SDS24 Protein SDS24, Saccharomyces cerevisiae

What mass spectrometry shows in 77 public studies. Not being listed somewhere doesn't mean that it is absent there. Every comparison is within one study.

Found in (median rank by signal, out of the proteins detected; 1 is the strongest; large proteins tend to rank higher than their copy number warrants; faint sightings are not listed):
meiotic cells — #530 of 2600 (1 study)
cultured cells — #1100 of 3300 (65 studies, middle half 880 to 1800)
colonies — #1100 of 2500 (1 study)

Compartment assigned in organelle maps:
cytosol — yeast cells

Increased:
wild-type Saccharomyces cerevisiae cells grown in SCD medium; tunicamycin (4 h) vs untreated: 18x (n=4)
wild-type Saccharomyces cerevisiae cells grown in SCD medium; tunicamycin (2 h) vs untreated: 2.6x (n=4)
wild-type Saccharomyces cerevisiae cells grown in SCD medium; rpn4 deletion vs wild type, both untreated: 6x (n=4)
wild-type Saccharomyces cerevisiae cells grown in SCD medium; tunicamycin (4 h) vs untreated, in rpn4 deletion cells: 3.5x (n=4)
Saccharomyces cerevisiae cultures (total lysate); 42 °C for 30 min vs 25 °C: 1.7x (n=3)
soluble fraction of Saccharomyces cerevisiae cultures; 37 °C for 30 min vs 25 °C: 2.2x (n=6)
soluble fraction of Saccharomyces cerevisiae cultures; 42 °C for 30 min vs 25 °C: 2.1x (n=6)
soluble fraction of Saccharomyces cerevisiae cultures; 37 °C for 30 min then recovery at 25 °C vs 25 °C: 2.5x (n=3)
soluble fraction of Saccharomyces cerevisiae cultures; 42 °C for 30 min then recovery at 25 °C vs 25 °C: 2.5x (n=3)
Saccharomyces cerevisiae chemostat cultures at dilution rate 0.2 per hour; nitrogen limitation (C/N 50) vs carbon limitation: 1.8x (n=2)
BY4741 yeast cells; NatA knockout vs wild type, both grown on glycerol: 2.1x (n=3)
Saccharomyces cerevisiae cells in culture, treated with bortezomib; heat stress 37 °C for 30 min vs 25 °C, both with bortezomib: 1.9x (n=3)
Saccharomyces cerevisiae cells grown in synthetic complete glucose medium; ups1Δ vs wild type: 1.6x (n=4)
chromatin fraction of alpha-factor G1-arrested Saccharomyces cerevisiae cells; Zeocin vs untreated, in wild-type cells: 1.3x (n=3)
Saccharomyces cerevisiae cells; 42 °C for 60 min vs 25 °C, wild type: 5.6x (n=3)
Saccharomyces cerevisiae cells; 37 °C for 60 min vs 25 °C, wild type: 13x (n=2)
Saccharomyces cerevisiae cells; 37 °C for 60 min vs 25 °C, Hsf1-depleted Msn2/4-deleted cells: quantified only in Mutant pellet 37C (n=3)
Saccharomyces cerevisiae BY4741 cells grown in YPD; 41°C for 4 h vs 25°C, in wild-type: 2.1x (n=3)
formaldehyde cross-linked total lysate (low-speed clarified) of Saccharomyces cerevisiae cells expressing Myc-tagged Tpk3; heat stress (39 C) vs unstressed: 3.3x (n=3)
high-speed sedimentation fractions of cross-linked lysate of Saccharomyces cerevisiae cells expressing Myc-tagged Tpk3; heat stress (39 C) vs unstressed, supernatant fraction: 4.2x (n=3)
Saccharomyces cerevisiae BY4741 cells; 2 h glycerol at 37°C vs glucose, wild type: 3.7x (n=4)
clarified lysate of Saccharomyces cerevisiae BY4742 cells from log-phase culture; desiccated and rehydrated soluble fraction vs total lysate: 1.6x (n=3)
whole-cell homogenate of Saccharomyces cerevisiae (strain SSY122) cells grown in SCD medium; 8 mM DTT (2 h) vs untreated: 6.3x (n=3)
whole-cell homogenate of Saccharomyces cerevisiae (strain SSY122) cells grown in SCD medium; 2 ug/ml tunicamycin (3 h) vs untreated: 4.6x (n=3)
Saccharomyces cerevisiae cells; ethanol vs glucose as carbon source, wild type: 4x (n=4)
haploid Saccharomyces cerevisiae cells grown in SCD medium; prior heat shock vs no heat shock, 1 h glucose starvation: 1.7x (n=4)
haploid Saccharomyces cerevisiae cells grown in SCD medium; prior heat shock vs no heat shock, 1 h glucose starvation with antimycin A: 2.2x (n=4)
haploid Saccharomyces cerevisiae cells grown in SCD medium; prior heat shock vs no heat shock, 20 h glucose starvation with antimycin A: 1.9x (n=4)
mitochondria isolated from Saccharomyces cerevisiae YPH499 cells; 37 °C vs 23 °C in wild type: 1.6x (n=4)

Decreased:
Saccharomyces cerevisiae P1 strain colonies grown 4 days on GMA medium; psr1 psr2 double deletion vs wild type: 1.7x (n=3)
whole-cell extract of alpha-factor G1-arrested Saccharomyces cerevisiae cells; Zeocin vs untreated, in arp8 deletion cells: 1.5x (n=3)
Saccharomyces cerevisiae cells; Hsf1 depletion with Msn2/Msn4 deletion vs wild type, at 42 °C for 60 min: 3.4x (n=3)
Saccharomyces cerevisiae cells; 2 h recovery vs YPE growth, wild type: 1.7x (n=3)

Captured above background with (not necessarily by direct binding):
anti-FLAG pull-downs from Saccharomyces cerevisiae cells; Taf2-Flag pull-down vs untagged strain: 9.2x (n=3)
anti-FLAG pull-downs from lysed mitochondria of Saccharomyces cerevisiae; Phb2-FLAG pull-down vs untagged wild-type control, LDS elution: 3.8x (n=3)

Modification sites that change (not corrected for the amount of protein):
S439 phosphorylation (P38314): Saccharomyces cerevisiae cells grown in synthetic dextrose complete medium; rapamycin for 1 h vs untreated, in npr1 deletion cells: 1.7x higher (n=3)
S439 phosphorylation (P38314): Saccharomyces cerevisiae BY4741 cells; starvation vs exponential growth: 9.6x higher (n=2)
S445 phosphorylation (P38314): Saccharomyces cerevisiae wild-type cells grown in synthetic dextrose complete medium; nitrogen starvation vs exponential growth, wild type: 2.2x higher (n=6)
S447 phosphorylation (P38314): Saccharomyces cerevisiae wild-type cells grown in synthetic dextrose complete medium; nitrogen starvation vs exponential growth, wild type: 2.1x higher (n=6)
S470 phosphorylation (P38314): Saccharomyces cerevisiae cells grown in synthetic dextrose complete medium; rapamycin for 1 h vs untreated, in npr1 deletion cells: 1.5x higher (n=3)
S524 phosphorylation (P38314): Saccharomyces cerevisiae cells grown in synthetic dextrose complete medium; rapamycin for 1 h vs untreated, in npr1 deletion cells: 1.6x higher (n=3)
S524 phosphorylation (P38314): Saccharomyces cerevisiae wild-type cells grown in synthetic dextrose complete medium; nitrogen starvation vs exponential growth, wild type: 1.8x higher (n=6)
S524 phosphorylation (P38314): Saccharomyces cerevisiae BY4741 cells; starvation vs exponential growth: 3.1x higher (n=2)
S94 phosphorylation (P38314): Saccharomyces cerevisiae cells grown in synthetic dextrose complete medium; rim15 deletion vs wild type, both treated with rapamycin for 1 h: 2x lower (n=3)
S94 phosphorylation (P38314): Saccharomyces cerevisiae cells grown in synthetic dextrose complete medium; rapamycin for 1 h vs untreated, in npr1 deletion cells: 1.9x higher (n=3)
S94 phosphorylation (P38314): Saccharomyces cerevisiae cells grown in SD medium; PKA inhibitor vs untreated, in exponential growth: 3.2x higher (n=3)
S94 phosphorylation (P38314): Saccharomyces cerevisiae cells grown in SD medium; 8 days of starvation vs exponential growth, both untreated: 1.8x lower (n=3)
T90 phosphorylation (P38314): Saccharomyces cerevisiae cells grown in synthetic dextrose complete medium; rapamycin for 1 h vs untreated, in npr1 deletion cells: 1.8x higher (n=3)
T92 phosphorylation (P38314): Saccharomyces cerevisiae cells grown in SD medium; 8 days of starvation vs exponential growth, both untreated: quantified only in day 8 untreated (n=3)